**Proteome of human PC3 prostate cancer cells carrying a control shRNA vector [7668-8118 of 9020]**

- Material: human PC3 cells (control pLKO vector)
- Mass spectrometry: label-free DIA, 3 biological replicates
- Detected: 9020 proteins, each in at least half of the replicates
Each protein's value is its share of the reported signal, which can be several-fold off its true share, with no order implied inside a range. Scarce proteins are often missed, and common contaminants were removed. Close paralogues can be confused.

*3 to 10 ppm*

- AASS
- ABHD14A
- ABHD17A
- ABHD4
- ABHD5
- ABITRAM
- ACBD4
- ACSL6
- ACTMAP
- ACTR3B
- AEBP2
- AKR1C1
- AKT3
- ALS2CL
- AMN1
- ANAPC13
- ANGEL1
- ANK2
- ANKRD13C
- ANKRD16
- ANKRD26
- ANKS3
- ANO8
- ANO9
- APBB2
- ASIC1
- ATAT1
- ATG10
- AZI2
- B4GALT3
- B4GALT5
- BCL3
- BHLHE40
- BMPR2
- BNIP3
- BRD9
- BTBD7
- BTBD8
- BUB1
- C15orf39
- C15orf61
- C2CD3
- CA12
- CAMKMT
- CAPN15
- CASTOR1
- CCDC82
- CCNA2
- CDC42EP3
- CDC45
- CDK10
- CELSR1
- CENPQ
- CERCAM
- CERS4
- CERS5
- CHIC2
- CHST7
- CLMN
- CLMP
- CLN8
- CNTLN
- CNTRL
- COBL
- COL5A2
- COL6A3
- COL8A1
- CPEB2
- CPNE7
- CROCC
- CRTC3
- CTC1
- DCP1B
- DCUN1D2
- DEF8
- DENND4A
- DNA2
- DNAJC24
- DNAJC30
- DNAJC6
- DNLZ
- DTX3
- DUS4L
- DUSP23
- DYNLT2B
- DZIP3
- E2F5
- E2F6
- EAF1
- EBAG9
- EFCAB7
- EHD3
- ELOVL6
- EME1
- ENTPD4
- EPC1
- EPHB3
- ESPN
- ETNK2
- EXPH5
- EYA4
- EZH1
- FAAP100
- FAM234B
- FBH1
- FBXL17
- FEM1B
- FKBP11
- FKTN
- FLVCR1
- FMC1
- FOXO1
- FRMD4B
- FRS2
- FTL
- GALNT12
- GAREM1
- GDE1
- GFOD1
- GINS1
- GJC1
- GLB1L
- GNG7
- GNPTAB
- GPR108
- GPRC5B
- GREB1L
- HAGHL
- HDAC5
- HDDC3
- HERC3
- HES1
- HEXD
- HMGXB3
- HOMER2
- HOXA3
- HPS4
- HROB
- HSPA12B
- HTRA1
- IFNAR2
- IL17RA
- IL18R1
- IL1RL1
- ING1
- ITFG2
- ITGAM
- ITGBL1
- ITPRIP
- ITPRIPL2
- KAT6A
- KBTBD7
- KCTD20
- KDELR1
- KIAA0232
- KIAA0513
- KIF18B
- KIF20B
- KIFC3
- KLF13
- KLHDC3
- KRIT1
- LCMT2
- LDOC1
- LIN37
- LIN54
- LOX
- LRATD1
- LRBA
- LRR1
- LRRC3
- LSAMP
- LSM11
- MAP3K9
- ME3
- MEAF6
- MEIS2
- MELK
- METTL18
- METTL21A
- MEX3D
- MFSD6
- MICA
- MINDY2
- MRPL57
- MTO1
- N4BP2
- NACAD
- NAPB
- NECTIN3
- NFIA
- NFKBIL1
- NOMO1
- NOTCH1
- NPHP1
- NPR2
- NR1H2
- NR2F6
- NSMAF
- NSUN3
- OFD1
- OGDHL
- P2RY1
- PAK6
- PAX6
- PCGF1
- PCGF2
- PCNX3
- PDE4D
- PDSS1
- PEX10
- PHF12
- PHOSPHO2
- PINX1
- PKLR
- PLCB1
- PLD6
- PLEKHF1
- PLEKHG1
- PLEKHG4
- PLPP1
- PLXNA3
- PLXNB3
- POLE2
- POLR3H
- PORCN
- PPDPF
- PPP1R3F
- PRELID3A
- PRICKLE1
- PRKG1
- PROSER1
- PSRC1
- PTK2B
- PXDC1
- RAC3
- RASA4
- RBL1
- RFX7
- RFXAP
- RHBDD3
- RMI2
- RNF146
- RNF166
- RNF168
- RNF216
- RPAIN
- RPS6KA6
- RTEL1
- RYBP
- SALL2
- SAMD12
- SAMD9L
- SASS6
- SDC2
- SDCCAG8
- SDE2
- SDHAF3
- SEL1L3
- SEMA5A
- SETD6
- SGCB
- SGO2
- SH2B1
- SH3TC2
- SHROOM1
- SIM2
- SKA2
- SKI
- SLC25A38
- SLC25A39
- SLC25A42
- SLC36A4
- SLC38A10
- SLC45A4
- SLFN11
- SLITRK6
- SMOX
- SNX10
- SNX25
- SOCS2
- SORCS2
- SP140L
- SPPL3
- SS18L2
- ST7
- STON2
- SUV39H1
- SUV39H2
- SYNE1
- SYNGR3
- SYT16
- SYT7
- TAB3
- TBC1D22B
- TEC
- TINF2
- TJP3
- TLE3
- TLK1
- TLR2
- TMEM102
- TMEM129
- TMEM183A
- TMEM184A
- TMEM39A
- TMEM45B
- TMEM53
- TMPPE
- TMSB10
- TMTC1
- TNS2
- TNXB
- TPCN2
- TRAF7
- TRERF1
- TRIM14
- TRIM41
- TRIM44
- TRIM46
- TRIP6
- TRMT10A
- TRPM7
- TTBK2
- TXNDC16
- UBA7
- UFSP1
- UHMK1
- ULK3
- UMAD1
- USP30
- USP6NL
- UVSSA
- VAMP4
- VGLL4
- VPS26C
- VPS35L
- VPS37D
- WDR53
- WDR62
- WEE1
- WSB2
- XKR8
- YDJC
- YJU2B
- ZC4H2
- ZNF131
- ZNF264
- ZNF446
- ZNF460
- ZNF507
- ZNF581
- ZNF654
- ZNF668
- ZRSR2P1/ZRSR2
- ZZZ3

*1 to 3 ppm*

- ANKRD39
- ANKS6
- ARHGAP6
- ASB13
- ATP8A1
- B3GNT5
- BCDIN3D
- BMP1
- C3orf33
- CBFA2T2
- CCDC106
- CCDC28B
- CDC42BPG
- CDON
- CENPT
- CLSTN3
- CSPP1
- DDR1
- DTWD1
- DUSP22
- DUSP5
- DUSP9
- E2F3
- ELMO3
- ETV5
- EXTL3
- FAM76A
- FEM1C
- FIZ1
- GAS6
- GCH1
- GPBP1
- GTDC1
- GTF2IRD1
- GZF1
- HMGCR
- HOMEZ
- ICA1
- IPMK
- IRAK2
- KAT5
- KLHL28
- KMT5B
- LHFPL2
- LYST
- MAFG
- MARVELD2
- METTL22
- MEX3C
- MLLT3
- MMP9
- MTBP
- MTERF1
- NAA38
- NDEL1
- NFATC3
- NFIL3
- NOS1AP
- PAOX
- PCNX1
- PCSK9
- PLXNA2
- PLXND1
- POM121
- PPP1R9A
- RAB11FIP2
- RASSF3
- RBAK
- RBM47
- RHBDF1
- RHPN1
- SEC61A2
- SEPTIN3
- SETD9
- SHROOM2
- SIMC1
- SLC26A6
- SMARCD3
- SPATA2
- SPHK1
- SRGAP3
- SSH2
- STOML1
- SZT2
- TMCC1
- TMEM131L
- TRIB3
- TTC39B
- TTC9
- ZNF184
- ZNF292
- ZNF462
- ZNF48
- ZNF552
- ZNRF1